Title: malF (Maltose/maltodextrin transport system permease protein MalF), Escherichia coli [P02916]

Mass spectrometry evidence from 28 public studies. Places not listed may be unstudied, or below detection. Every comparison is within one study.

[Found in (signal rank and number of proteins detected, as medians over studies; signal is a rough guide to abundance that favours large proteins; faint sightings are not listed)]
cultured cells (Escherichia coli with Piromyces finnis)  rank 630 of 1600 (1 study)
cultured cells  rank 980 of 2000 (21 studies, middle half 810 to 1100)
biofilm  rank 1300 of 2400 (1 study)

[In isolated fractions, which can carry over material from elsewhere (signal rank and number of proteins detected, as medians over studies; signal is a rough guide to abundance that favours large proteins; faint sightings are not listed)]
cultured cells, membrane vesicles, gradient fraction 4  rank 210 of 2000 (1 study)
cultured cells, membrane vesicles, gradient fraction 3  rank 190 of 1600 (1 study)
cultured cells, membrane vesicles, gradient fraction 5  rank 250 of 2000 (1 study)
cultured cells, membrane vesicles, gradient fraction 2  rank 160 of 760 (1 study)
cultured cells, membrane vesicles, gradient fraction 6  rank 290 of 2000 (1 study)
cultured cells, Tris/Triton X-100-soluble fraction  rank 200 of 820 (1 study)
cultured cells, membranes  rank 340 of 2000 (1 study)
cultured cells, membrane vesicles, gradient fraction 7  rank 350 of 2000 (1 study)
cultured cells, membrane vesicles, gradient fraction 11  rank 440 of 1900 (1 study)
cultured cells, membrane vesicles, gradient fraction 8  rank 480 of 2000 (1 study)
cultured cells, insoluble fraction  rank 490 of 1900 (1 study)

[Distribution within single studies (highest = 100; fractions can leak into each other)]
fractions of cultured cells: membrane vesicles, gradient fraction 4 100, membrane vesicles, gradient fraction 3 93, membrane vesicles, gradient fraction 5 80, membrane vesicles, gradient fraction 2 66, down to membrane vesicles 32
fractions of cultured cells: Tris/Triton X-100-soluble fraction 100, Tris/SDS-soluble fraction 38

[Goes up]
periplasmic hGH production (Hbp signal peptide) vs empty vector [Escherichia coli W3110 Δrha cells carrying a rhamnose-inducible expression vector, grown in LB]: quantified only in Hbp-hGH (n=3)

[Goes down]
valine added vs no addition, editing-deficient IleRS [Escherichia coli K-12 cells]: quantified only in ed blank (n=4)
norvaline added vs no addition, editing-deficient IleRS [Escherichia coli K-12 cells]: quantified only in ed blank (n=4)
hfq deletion vs wild type [Escherichia coli K-12 MG1655 cells grown in Gutnick minimal medium and nitrogen-starved for 24 h]: 2.6-fold (n=3)
nitroxoline-resistant mutant M1 vs wild type [Escherichia coli ATCC 25922 grown to early stationary phase in Mueller-Hinton broth]: quantified only in wild type (n=4)
nitroxoline-resistant mutant M7 vs wild type [Escherichia coli ATCC 25922 grown to early stationary phase in Mueller-Hinton broth]: 9.8-fold (n=4)
nitroxoline-resistant mutant M10 vs wild type [Escherichia coli ATCC 25922 grown to early stationary phase in Mueller-Hinton broth]: quantified only in wild type (n=4)

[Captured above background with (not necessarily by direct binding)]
RpoB-SPA pull-down vs untagged K12 mock pull-down [anti-FLAG pull-downs from Escherichia coli K12 lysate with TEV elution]: 2.3-fold (n=3, technical repeats)

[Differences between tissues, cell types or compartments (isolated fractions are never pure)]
Tris/Triton X-100-soluble fraction vs Tris-soluble fraction [Escherichia coli K-12 MG1655 cells grown in LB to early stationary phase]: quantified only in Triton-soluble (n=3)
Tris/SDS-soluble fraction vs Tris-soluble fraction [Escherichia coli K-12 MG1655 cells grown in LB to early stationary phase]: quantified only in SDS-soluble (n=3)